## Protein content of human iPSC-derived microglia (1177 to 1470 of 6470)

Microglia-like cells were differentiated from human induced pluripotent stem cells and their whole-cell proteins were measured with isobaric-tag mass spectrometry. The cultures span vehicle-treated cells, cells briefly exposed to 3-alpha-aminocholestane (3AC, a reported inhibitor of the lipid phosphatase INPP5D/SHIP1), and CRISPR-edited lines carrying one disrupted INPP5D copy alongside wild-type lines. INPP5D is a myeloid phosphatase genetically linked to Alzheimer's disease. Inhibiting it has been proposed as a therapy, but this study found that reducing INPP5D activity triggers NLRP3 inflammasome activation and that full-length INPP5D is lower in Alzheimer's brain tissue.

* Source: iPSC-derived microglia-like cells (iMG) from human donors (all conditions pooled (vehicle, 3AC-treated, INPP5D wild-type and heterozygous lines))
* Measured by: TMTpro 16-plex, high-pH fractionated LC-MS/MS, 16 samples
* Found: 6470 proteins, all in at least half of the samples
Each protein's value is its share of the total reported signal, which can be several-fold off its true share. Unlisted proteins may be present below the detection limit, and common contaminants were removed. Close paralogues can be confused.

| gene name | protein id | protein | share (%) |
| --- | --- | --- | --- |
| SCFD1 | Q8WVM8 | Sec1 family domain-containing protein 1 | 0.022 |
| EPB41L2 | E9PHY5 | Band 4.1-like protein 2 | 0.022 |
| PITPNB | P48739 | Phosphatidylinositol transfer protein beta isoform | 0.022 |
| CHD2 | O14647 | Chromodomain-helicase-DNA-binding protein 2 | 0.022 |
| RAB35 | Q15286 | Ras-related protein Rab-35 | 0.022 |
| SNAP23 | O00161 | Synaptosomal-associated protein 23 | 0.022 |
| MCM3 | P25205 | DNA replication licensing factor MCM3 | 0.022 |
| PPP3CA | Q08209 | Protein phosphatase 3 catalytic subunit alpha | 0.022 |
| ARPIN | Q7Z6K5 | Arpin | 0.022 |
| PSMA2 | P25787 | Proteasome subunit alpha type-2 | 0.022 |
| ATP11A | P98196 | Phospholipid-transporting ATPase IH | 0.022 |
| CELF2 | E9PC62 | CUGBP Elav-like family member 2 | 0.022 |
| EIF3D | O15371 | Eukaryotic translation initiation factor 3 subunit D | 0.022 |
| RNMT | O43148 | mRNA cap guanine-N(7) methyltransferase | 0.022 |
| GGH | Q92820 | Gamma-glutamyl hydrolase | 0.022 |
| CDC42 | P60953 | Cell division control protein 42 homolog | 0.022 |
| PPP6C | O00743 | Serine/threonine-protein phosphatase 6 catalytic subunit | 0.022 |
| C2CD5 | Q86YS7 | C2 domain-containing protein 5 | 0.022 |
| MRC2 | Q9UBG0 | C-type mannose receptor 2 | 0.022 |
| AK1 | P00568 | Adenylate kinase isoenzyme 1 | 0.022 |
| NDUFV1 | G3V0I5 | NADH dehydrogenase [ubiquinone] flavoprotein 1, mitochondrial | 0.022 |
| RMDN1 | Q96DB5 | Regulator of microtubule dynamics protein 1 | 0.022 |
| NLRP2 | Q9NX02 | NACHT, LRR and PYD domains-containing protein 2 | 0.022 |
| NOMO1 | A0A0G2JN29 | Nodal modulator 1 | 0.022 |
| FMNL3 | Q8IVF7 | Formin-like protein 3 | 0.022 |
| VPS29 | Q9UBQ0 | Vacuolar protein sorting-associated protein 29 | 0.021 |
| NEMF | G3V5V3 | Nuclear export mediator factor NEMF | 0.021 |
| ACTBL2 | Q562R1 | Beta-actin-like protein 2 | 0.021 |
| RANBP1 | P43487 | Ran-specific GTPase-activating protein | 0.021 |
| HADH | Q16836 | Hydroxyacyl-coenzyme A dehydrogenase, mitochondrial | 0.021 |
| PTPN23 | Q9H3S7 | Tyrosine-protein phosphatase non-receptor type 23 | 0.021 |
| UBAP2L | F8W726 | Ubiquitin-associated protein 2-like | 0.021 |
| PCCB | P05166 | Propionyl-CoA carboxylase beta chain, mitochondrial | 0.021 |
| H3C1 | P68431 | Histone H3.1 | 0.021 |
| DCTN2 | Q13561 | Dynactin subunit 2 | 0.021 |
| STAT3 | P40763 | Signal transducer and activator of transcription 3 | 0.021 |
| RAP2C | Q9Y3L5 | Ras-related protein Rap-2c | 0.021 |
| NUP98 | P52948 | Nuclear pore complex protein Nup98-Nup96 | 0.021 |
| GSTM3 | P21266 | Glutathione S-transferase Mu 3 | 0.021 |
| TMX1 | Q9H3N1 | Thioredoxin-related transmembrane protein 1 | 0.021 |
| RAB2B | Q8WUD1 | Ras-related protein Rab-2B | 0.021 |
| ERP44 | Q9BS26 | Endoplasmic reticulum resident protein 44 | 0.021 |
| CHP1 | Q99653 | Calcineurin B homologous protein 1 | 0.021 |
| RDX | A0A2R8Y5S7 | Radixin | 0.021 |
| BROX | Q5VW32 | BRO1 domain-containing protein BROX | 0.021 |
| OXSR1 | O95747 | Serine/threonine-protein kinase OSR1 | 0.021 |
| STT3A | P46977 | Dolichyl-diphosphooligosaccharide--protein glycosyltransferase subunit STT3A | 0.021 |
| APRT | P07741 | Adenine phosphoribosyltransferase | 0.021 |
| PRP4K | Q13523 | Serine/threonine-protein kinase PRP4 homolog | 0.021 |
| HMGN2 | P05204 | Non-histone chromosomal protein HMG-17 | 0.021 |
| SRP9 | P49458 | Signal recognition particle 9 kDa protein | 0.021 |
| ADA2 | Q9NZK5 | Adenosine deaminase 2 | 0.021 |
| EIF5A | I3L397 | Eukaryotic translation initiation factor 5A | 0.021 |
| PPP1R9B | Q96SB3 | Neurabin-2 | 0.021 |
| EEFSEC | P57772 | Selenocysteine-specific elongation factor | 0.021 |
| ILF2 | B4DY09 | Interleukin enhancer-binding factor 2 | 0.021 |
| PLD3 | Q8IV08 | 5'-3' exonuclease PLD3 | 0.021 |
| TCIRG1 | Q13488 | V-type proton ATPase 116 kDa subunit a 3 | 0.021 |
| ATP5PO | P48047 | ATP synthase peripheral stalk subunit OSCP, mitochondrial | 0.021 |
| DKC1 | O60832 | H/ACA ribonucleoprotein complex subunit DKC1 | 0.021 |
| EIF4E | D6RBW1 | Eukaryotic translation initiation factor 4E | 0.021 |
| SACM1L | A0A5F9ZHN7 | Phosphatidylinositide phosphatase SAC1 | 0.021 |
| ALAD | P13716 | Delta-aminolevulinic acid dehydratase | 0.021 |
| SRRM1 | A0A0S2Z4Z6 | Serine/arginine repetitive matrix 1 isoform 2 | 0.021 |
| SEC61A1 | B4DR61 | Protein transport protein Sec61 subunit alpha isoform 1 | 0.021 |
| CCDC6 | Q16204 | Coiled-coil domain-containing protein 6 | 0.021 |
| OGFRL1 | Q5TC84 | Opioid growth factor receptor-like protein 1 | 0.021 |
| ARHGEF7 | Q14155 | Rho guanine nucleotide exchange factor 7 | 0.021 |
| RPS25 | P62851 | Small ribosomal subunit protein eS25 | 0.021 |
| SPG11 | Q96JI7 | Spatacsin | 0.021 |
| MAPK14 | Q16539 | Mitogen-activated protein kinase 14 | 0.021 |
| AKT1 | P31749 | RAC-alpha serine/threonine-protein kinase | 0.021 |
| PICALM | Q13492 | Phosphatidylinositol-binding clathrin assembly protein | 0.021 |
| MTA2 | O94776 | Metastasis-associated protein MTA2 | 0.021 |
| EXOC1 | Q9NV70 | Exocyst complex component 1 | 0.021 |
| PML | P29590 | Protein PML | 0.021 |
| ADH5 | P11766 | Alcohol dehydrogenase class-3 | 0.021 |
| DSTN | P60981 | Destrin | 0.021 |
| EIF4A3 | P38919 | Eukaryotic initiation factor 4A-III | 0.021 |
| TGM2 | P21980 | Protein-glutamine gamma-glutamyltransferase 2 | 0.021 |
| CLPX | O76031 | ATP-dependent clpX-like chaperone, mitochondrial | 0.021 |
| RPL22 | P35268 | Large ribosomal subunit protein eL22 | 0.021 |
| VPS16 | Q9H269 | Vacuolar protein sorting-associated protein 16 homolog | 0.021 |
| DIABLO | Q9NR28 | Diablo IAP-binding mitochondrial protein | 0.021 |
| TCERG1 | O14776 | Transcription elongation regulator 1 | 0.02 |
| NUP153 | P49790 | Nuclear pore complex protein Nup153 | 0.02 |
| GNA13 | Q14344 | Guanine nucleotide-binding protein subunit alpha-13 | 0.02 |
| NPLOC4 | Q8TAT6 | Nuclear protein localization protein 4 homolog | 0.02 |
| SORT1 | Q99523 | Sortilin | 0.02 |
| DDX42 | Q86XP3 | ATP-dependent RNA helicase DDX42 | 0.02 |
| RPS13 | P62277 | Small ribosomal subunit protein uS15 | 0.02 |
| CHMP4B | Q9H444 | Charged multivesicular body protein 4b | 0.02 |
| FCGR2A | P12318 | Low affinity immunoglobulin gamma Fc region receptor II-a | 0.02 |
| SGPL1 | O95470 | Sphingosine-1-phosphate lyase 1 | 0.02 |
| FCER1G | P30273 | High affinity immunoglobulin epsilon receptor subunit gamma | 0.02 |
| TLR7 | Q9NYK1 | Toll-like receptor 7 | 0.02 |
| DHTKD1 | Q96HY7 | 2-oxoadipate dehydrogenase complex component E1 | 0.02 |
| SCRN1 | Q12765 | Secernin-1 | 0.02 |
| PTPA | Q15257 | Serine/threonine-protein phosphatase 2A activator | 0.02 |
| DUSP3 | P51452 | Dual specificity protein phosphatase 3 | 0.02 |
| PURA | Q00577 | Transcriptional activator protein Pur-alpha | 0.02 |
| ARID1A | O14497 | AT-rich interactive domain-containing protein 1A | 0.02 |
| PSMB2 | P49721 | Proteasome subunit beta type-2 | 0.02 |
| CPSF1 | Q10570 | Cleavage and polyadenylation specificity factor subunit 1 | 0.02 |
| CARD11 | Q9BXL7 | Caspase recruitment domain-containing protein 11 | 0.02 |
| ALDH18A1 | P54886 | Delta-1-pyrroline-5-carboxylate synthase | 0.02 |
| PSPC1 | Q8WXF1 | Paraspeckle component 1 | 0.02 |
| VAPA | A8KA83 | Epididymis secretory sperm binding protein | 0.02 |
| OSBP | P22059 | Oxysterol-binding protein 1 | 0.02 |
| SF3A3 | Q12874 | Splicing factor 3A subunit 3 | 0.02 |
| SRGAP2 | O75044 | SLIT-ROBO Rho GTPase-activating protein 2 | 0.02 |
| ALDH7A1 | P49419 | Alpha-aminoadipic semialdehyde dehydrogenase | 0.02 |
| AIP | O00170 | AH receptor-interacting protein | 0.02 |
| RPL26L1 | E5RIT6 | 60S ribosomal protein L26-like 1 | 0.02 |
| NUP54 | Q7Z3B4 | Nucleoporin p54 | 0.02 |
| ARAP1 | Q96P48 | Arf-GAP with Rho-GAP domain, ANK repeat and PH domain-containing protein 1 | 0.02 |
| SMS | P52788 | Spermine synthase | 0.02 |
| EXOC7 | A0A0A0MSB8 | Exocyst complex component 7 | 0.02 |
| BIN1 | O00499 | Myc box-dependent-interacting protein 1 | 0.02 |
| OGT | O15294 | UDP-N-acetylglucosamine--peptide N-acetylglucosaminyltransferase 110 kDa subunit | 0.02 |
| PARP4 | Q9UKK3 | Protein mono-ADP-ribosyltransferase PARP4 | 0.02 |
| DCUN1D1 | Q96GG9 | DCN1-like protein 1 | 0.02 |
| U2AF2 | P26368 | Splicing factor U2AF 65 kDa subunit | 0.02 |
| UGDH | O60701 | UDP-glucose 6-dehydrogenase | 0.02 |
| ACAA2 | P42765 | 3-ketoacyl-CoA thiolase, mitochondrial | 0.02 |
| ARMT1 | Q9H993 | Damage-control phosphatase ARMT1 | 0.02 |
| MYO6 | A0A0A0MRM8 | Unconventional myosin-VI | 0.02 |
| KDM1A | O60341 | Lysine-specific histone demethylase 1A | 0.02 |
| APIP | Q96GX9 | Methylthioribulose-1-phosphate dehydratase | 0.02 |
| DAB2 | P98082 | Disabled homolog 2 | 0.02 |
| AP3M1 | Q9Y2T2 | AP-3 complex subunit mu-1 | 0.02 |
| ASNA1 | A0A087WXS7 |  | 0.02 |
| EIF3E | P60228 | Eukaryotic translation initiation factor 3 subunit E | 0.02 |
| KIAA0930 | Q6ICG6 | Uncharacterized protein KIAA0930 | 0.02 |
| PMPCA | Q10713 | Mitochondrial-processing peptidase subunit alpha | 0.02 |
| GMFB | P60983 | Glia maturation factor beta | 0.02 |
| LGMN | Q99538 | Legumain | 0.02 |
| HAGH | Q16775 | Hydroxyacylglutathione hydrolase, mitochondrial | 0.02 |
| MMUT | P22033 | Methylmalonyl-CoA mutase, mitochondrial | 0.02 |
| UBE2L3 | P68036 | Ubiquitin-conjugating enzyme E2 L3 | 0.02 |
| PRKAG1 | P54619 | 5'-AMP-activated protein kinase subunit gamma-1 | 0.02 |
| STAT5A | K7EK35 | Signal transducer and activator of transcription | 0.02 |
| TMOD3 | Q9NYL9 | Tropomodulin-3 | 0.02 |
| GPD1L | Q8N335 | Glycerol-3-phosphate dehydrogenase 1-like protein | 0.02 |
| SAMM50 | Q9Y512 | Sorting and assembly machinery component 50 homolog | 0.02 |
| NUP107 | P57740 | Nuclear pore complex protein Nup107 | 0.02 |
| CHAMP1 | Q96JM3 | Chromosome alignment-maintaining phosphoprotein 1 | 0.02 |
| CD14 | P08571 | Monocyte differentiation antigen CD14 | 0.02 |
| CRAT | P43155 | Carnitine O-acetyltransferase | 0.02 |
| FRYL | O94915 | Protein furry homolog-like | 0.02 |
| PRPS2 | P11908 | Ribose-phosphate pyrophosphokinase 2 | 0.02 |
| EIF4H | Q15056 | Eukaryotic translation initiation factor 4H | 0.02 |
| MESD | Q14696 | LRP chaperone MESD | 0.02 |
| MCM2 | P49736 | DNA replication licensing factor MCM2 | 0.02 |
| ACSL1 | P33121 | Long-chain-fatty-acid--CoA ligase 1 | 0.02 |
| CUL2 | Q13617 | Cullin-2 | 0.02 |
| RPL12 | P30050 | Large ribosomal subunit protein uL11 | 0.02 |
| PPP1R21 | Q6ZMI0 | Protein phosphatase 1 regulatory subunit 21 | 0.02 |
| PTPRE | P23469 | Receptor-type tyrosine-protein phosphatase epsilon | 0.02 |
| CYCS | C9JFR7 | Cytochrome c | 0.02 |
| SKIC2 | Q15477 | Superkiller complex protein 2 | 0.02 |
| PBRM1 | Q86U86 | Protein polybromo-1 | 0.02 |
| ST14 | Q9Y5Y6 | Suppressor of tumorigenicity 14 protein | 0.02 |
| ASCC3 | Q8N3C0 | Activating signal cointegrator 1 complex subunit 3 | 0.02 |
| ADK | P55263 | Adenosine kinase | 0.02 |
| DRG1 | Q9Y295 | Developmentally-regulated GTP-binding protein 1 | 0.02 |
| VPS33A | Q96AX1 | Vacuolar protein sorting-associated protein 33A | 0.02 |
| ASPH | Q12797 | Aspartyl/asparaginyl beta-hydroxylase | 0.02 |
| EIF3J | O75822 | Eukaryotic translation initiation factor 3 subunit J | 0.02 |
| VAC14 | Q08AM6 | Protein VAC14 homolog | 0.019 |
| SON | P18583 | Protein SON | 0.019 |
| PANK4 | A0A494C169 | 4'-phosphopantetheine phosphatase | 0.019 |
| CDK5 | Q00535 | Cyclin-dependent kinase 5 | 0.019 |
| GSK3A | P49840 | Glycogen synthase kinase-3 alpha | 0.019 |
| ZC3H18 | Q86VM9 | Zinc finger CCCH domain-containing protein 18 | 0.019 |
| MCCC2 | Q9HCC0 | Methylcrotonoyl-CoA carboxylase beta chain, mitochondrial | 0.019 |
| DCXR | Q7Z4W1 | L-xylulose reductase | 0.019 |
| YKT6 | O15498 | Synaptobrevin homolog YKT6 | 0.019 |
| RAB8A | P61006 | Ras-related protein Rab-8A | 0.019 |
| INPPL1 | O15357 | Phosphatidylinositol 3,4,5-trisphosphate 5-phosphatase 2 | 0.019 |
| FAM120A | Q9NZB2 | Constitutive coactivator of PPAR-gamma-like protein 1 | 0.019 |
| NCOR2 | C9JE98 | Nuclear receptor corepressor 2 | 0.019 |
| COPS4 | Q9BT78 | COP9 signalosome complex subunit 4 | 0.019 |
| MYBBP1A | Q9BQG0 | Myb-binding protein 1A | 0.019 |
| UBTF | P17480 | Nucleolar transcription factor 1 | 0.019 |
| RBM25 | P49756 | RNA-binding protein 25 | 0.019 |
| HSD17B11 | Q8NBQ5 | Estradiol 17-beta-dehydrogenase 11 | 0.019 |
| UQCRB | P14927 | Cytochrome b-c1 complex subunit 7 | 0.019 |
| NRDC | O43847 | Nardilysin | 0.019 |
| PI4K2A | Q9BTU6 | Phosphatidylinositol 4-kinase type 2-alpha | 0.019 |
| GLG1 | Q92896 | Golgi apparatus protein 1 | 0.019 |
| MPI | P34949 | Mannose-6-phosphate isomerase | 0.019 |
| WBP11 | Q9Y2W2 | WW domain-binding protein 11 | 0.019 |
| H6PD | O95479 | GDH/6PGL endoplasmic bifunctional protein | 0.019 |
| LRPAP1 | P30533 | Alpha-2-macroglobulin receptor-associated protein | 0.019 |
| SRSF4 | Q08170 | Serine/arginine-rich splicing factor 4 | 0.019 |
| EML2 | O95834 | Echinoderm microtubule-associated protein-like 2 | 0.019 |
| NAP1L4 | Q99733 | Nucleosome assembly protein 1-like 4 | 0.019 |
| CDC42BPB | Q9Y5S2 | Serine/threonine-protein kinase MRCK beta | 0.019 |
| CAPNS1 | P04632 | Calpain small subunit 1 | 0.019 |
| CSTF3 | Q12996 | Cleavage stimulation factor subunit 3 | 0.019 |
| PCYT1A | P49585 | Choline-phosphate cytidylyltransferase A | 0.019 |
| ATP2B4 | P23634 | Plasma membrane calcium-transporting ATPase 4 | 0.019 |
| MRPL11 | Q9Y3B7 | Large ribosomal subunit protein uL11m | 0.019 |
| LGALS9 | O00182 | Galectin-9 | 0.019 |
| CBL | P22681 | E3 ubiquitin-protein ligase CBL | 0.019 |
| RPS26 | P62854 | Small ribosomal subunit protein eS26 | 0.019 |
| TAF15 | Q92804 | TATA-binding protein-associated factor 2N | 0.019 |
| PRDX4 | Q13162 | Peroxiredoxin-4 | 0.019 |
| PDXDC1 | Q6P996 | Pyridoxal-dependent decarboxylase domain-containing protein 1 | 0.019 |
| TMED10 | P49755 | Transmembrane emp24 domain-containing protein 10 | 0.019 |
| ITPR1 | A0A3F2YNW8 | Inositol 1,4,5-trisphosphate receptor type 1 | 0.019 |
| TRAP1 | Q12931 | Heat shock protein 75 kDa, mitochondrial | 0.019 |
| EXOC8 | Q8IYI6 | Exocyst complex component 8 | 0.019 |
| NOLC1 | A0A0A0MRM9 | Nucleolar and coiled-body phosphoprotein 1 | 0.019 |
| RTN4 | Q9NQC3 | Reticulon-4 | 0.019 |
| AKAP9 | Q99996 | A-kinase anchor protein 9 | 0.019 |
| PSMB8 | P28062 | Proteasome subunit beta type-8 | 0.019 |
| MMP14 | P50281 | Matrix metalloproteinase-14 | 0.019 |
| GRPEL1 | Q9HAV7 | GrpE protein homolog 1, mitochondrial | 0.019 |
| TOLLIP | Q9H0E2 | Toll-interacting protein | 0.019 |
| RAB6A | P20340 | Ras-related protein Rab-6A | 0.019 |
| PABPN1 | Q86U42 | Polyadenylate-binding protein 2 | 0.019 |
| RPS28 | P62857 | Small ribosomal subunit protein eS28 | 0.019 |
| CSNK2A1 | E7EU96 | Casein kinase II subunit alpha | 0.019 |
| NFKB1 | P19838 | Nuclear factor NF-kappa-B p105 subunit | 0.019 |
| EDC4 | Q6P2E9 | Enhancer of mRNA-decapping protein 4 | 0.019 |
| CAMK2D | Q13557 | Calcium/calmodulin-dependent protein kinase type II subunit delta | 0.019 |
| EXOC5 | O00471 | Exocyst complex component 5 | 0.019 |
| EIF2B3 | Q9NR50 | Translation initiation factor eIF2B subunit gamma | 0.019 |
| VPS8 | Q8N3P4 | Vacuolar protein sorting-associated protein 8 homolog | 0.019 |
| RPL9 | P32969 | Large ribosomal subunit protein uL6 | 0.019 |
| CUL5 | Q93034 | Cullin-5 | 0.019 |
| GALK1 | P51570 | Galactokinase | 0.018 |
| THUMPD1 | Q9NXG2 | THUMP domain-containing protein 1 | 0.018 |
| SNRPB | P14678 | Small nuclear ribonucleoprotein-associated proteins B and B' | 0.018 |
| RPS17 | P08708 | Small ribosomal subunit protein eS17 | 0.018 |
| NUP214 | P35658 | Nuclear pore complex protein Nup214 | 0.018 |
| PSMD7 | P51665 | 26S proteasome non-ATPase regulatory subunit 7 | 0.018 |
| STX7 | O15400 | Syntaxin-7 | 0.018 |
| H0YHG0 | H0YHG0 | DnaJ homolog subfamily C member 14 | 0.018 |
| G3BP1 | Q13283 | Ras GTPase-activating protein-binding protein 1 | 0.018 |
| GPX4 | K7ERP4 | Glutathione peroxidase | 0.018 |
| DPM1 | H0Y368 | Dolichol-phosphate mannosyltransferase subunit 1 | 0.018 |
| DNAJB11 | Q9UBS4 | DnaJ homolog subfamily B member 11 | 0.018 |
| TMA7 | Q9Y2S6 | Translation machinery-associated protein 7 | 0.018 |
| SET | Q01105 | Protein SET | 0.018 |
| MVD | P53602 | Diphosphomevalonate decarboxylase | 0.018 |
| WAS | P42768 | Actin nucleation-promoting factor WAS | 0.018 |
| CPT1A | P50416 | Carnitine O-palmitoyltransferase 1, liver isoform | 0.018 |
| TRRAP | Q9Y4A5 | Transformation/transcription domain-associated protein | 0.018 |
| DNAJC10 | Q8IXB1 | DnaJ homolog subfamily C member 10 | 0.018 |
| CYP20A1 | Q6UW02 | Cytochrome P450 20A1 | 0.018 |
| VPS33B | Q9H267 | Vacuolar protein sorting-associated protein 33B | 0.018 |
| SIRT2 | Q8IXJ6 | NAD-dependent protein deacetylase sirtuin-2 | 0.018 |
| LYPLA1 | A0A087X1K9 | Acyl-protein thioesterase 1 | 0.018 |
| UBE2I | Q7KZS0 | Ubiquitin-conjugating enzyme E2I (UBC9 homolog, yeast) | 0.018 |
| BCL2L13 | Q9BXK5 | Bcl-2-like protein 13 | 0.018 |
| NBAS | A2RRP1 | NBAS subunit of NRZ tethering complex | 0.018 |
| AOAH | P28039 | Acyloxyacyl hydrolase | 0.018 |
| ARFIP1 | P53367 | Arfaptin-1 | 0.018 |
| NAA50 | E7EQ69 | N-alpha-acetyltransferase 50 | 0.018 |
| INF2 | Q27J81 | Inverted formin-2 | 0.018 |
| RFTN1 | Q14699 | Raftlin | 0.018 |
| NADSYN1 | Q6IA69 | Glutamine-dependent NAD(+) synthetase | 0.018 |
| CZIB | Q9NWV4 | CXXC motif containing zinc binding protein | 0.018 |
| DNAJB1 | P25685 | DnaJ homolog subfamily B member 1 | 0.018 |
| HOOK3 | Q86VS8 | Protein Hook homolog 3 | 0.018 |
| HNRNPH2 | P55795 | Heterogeneous nuclear ribonucleoprotein H2 | 0.018 |
| MCF2L | O15068 | Guanine nucleotide exchange factor DBS | 0.018 |
| DIS3 | Q9Y2L1 | Exosome complex exonuclease RRP44 | 0.018 |
| ALOX5AP | A0A087WW23 | Arachidonate 5-lipoxygenase-activating protein | 0.018 |
| PDCD11 | Q14690 | Protein RRP5 homolog | 0.018 |
| GLRX3 | O76003 | Glutaredoxin-3 | 0.018 |
| IKBKB | O14920 | Inhibitor of nuclear factor kappa-B kinase subunit beta | 0.018 |
| RPL38 | P63173 | Large ribosomal subunit protein eL38 | 0.018 |
| WAPL | Q7Z5K2 | Wings apart-like protein homolog | 0.018 |
| HEATR1 | Q5T3Q7 | HEAT repeat-containing protein 1 | 0.018 |
| RRAGC | Q9HB90 | Ras-related GTP-binding protein C | 0.018 |
| ACOT11 | Q8WXI4 | Acyl-coenzyme A thioesterase 11 | 0.018 |
| SMU1 | Q2TAY7 | WD40 repeat-containing protein SMU1 | 0.018 |
| ELOC | Q15369 | Elongin-C | 0.018 |
| OTULIN | Q96BN8 | Ubiquitin thioesterase otulin | 0.018 |
| CAST | A0A0C4DGB5 | Calpastatin | 0.018 |
| PDCL3 | Q9H2J4 | Phosducin-like protein 3 | 0.018 |
| RAB10 | P61026 | Ras-related protein Rab-10 | 0.018 |
| CAPRIN1 | Q14444 | Caprin-1 | 0.018 |
| TRAPPC11 | Q7Z392 | Trafficking protein particle complex subunit 11 | 0.018 |
| DDX21 | Q9NR30 | Nucleolar RNA helicase 2 | 0.018 |
| DTYMK | P23919 | Thymidylate kinase | 0.018 |
| AIMP1 | Q12904 | Aminoacyl tRNA synthase complex-interacting multifunctional protein 1 | 0.018 |
| VPS41 | P49754 | Vacuolar protein sorting-associated protein 41 homolog | 0.018 |
| ATP6V1G1 | O75348 | V-type proton ATPase subunit G 1 | 0.018 |
| CCAR1 | Q8IX12 | Cell division cycle and apoptosis regulator protein 1 | 0.018 |